## Human buccal mucosa: oral squamous cell carcinoma versus normal-looking adjacent mucosa

Oral squamous cell carcinoma arises from the stratified epithelium lining the mouth and is often preceded by lesions such as leukoplakia and erythroplakia. Tumour biopsies from the buccal mucosa, diagnosed by histology, were compared with normal-looking mucosa taken about 5 mm from leukoplakic lesions. The comparison tissue was not truly healthy, because normal mucosa could not be obtained for ethical reasons, and much of it showed epithelial hyperplasia.

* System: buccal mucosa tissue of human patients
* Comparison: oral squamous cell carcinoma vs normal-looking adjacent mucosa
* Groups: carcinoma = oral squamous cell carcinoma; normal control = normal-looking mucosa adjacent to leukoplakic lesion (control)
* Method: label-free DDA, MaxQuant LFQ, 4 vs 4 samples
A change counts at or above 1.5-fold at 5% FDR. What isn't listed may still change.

Of 718 proteins compared, 6 were higher and 21 lower in “carcinoma” than in “normal control”.

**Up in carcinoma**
Gene	Factor	q
KRT17	440-fold	0.002
TNC	22-fold	0.01
SERPINH1	17-fold	0.01
FSCN1	13-fold	0.01
COL4A1	6.5-fold	0.04
HLA-C	3.7-fold	0.04

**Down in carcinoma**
Gene	Factor	q
KRT13	420-fold	0.002
KRT4	260-fold	0.003
GBP6	28-fold	0.007
PPL	24-fold	0.01
EHD2	7.1-fold	0.02
PGD	6.6-fold	0.008
TXN	4.7-fold	0.009
SPTAN1	3.3-fold	0.05
NIBAN2	2.1-fold	0.04

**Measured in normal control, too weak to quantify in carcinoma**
Symbol	Replicates detected
CRNN	4/4
SPRR3	4/4
OGN	4/4
ALDH3A1	4/4
DPT	4/4
PRELP	4/4
TNXB	4/4
KRT3	4/4
CRYAB	4/4
SCEL	4/4
CES2	4/4
OXCT1	4/4

Keratins 4 and 13, which mark the differentiated, non-keratinized lining of the cheek, are several hundred-fold lower in tumours. Cornulin, SPRR3 and sciellin are not detected in tumours, and periplakin is about 23-fold lower. Keratin 17, tenascin-C, fascin, SERPINH1 and collagen IV are higher, a pattern typical of invasive squamous carcinoma with a remodelled stroma. Biopsies differ in how much connective tissue they hold, so the loss of stromal proteins such as mimecan, dermatopontin and prolargin in tumours may partly reflect tissue composition.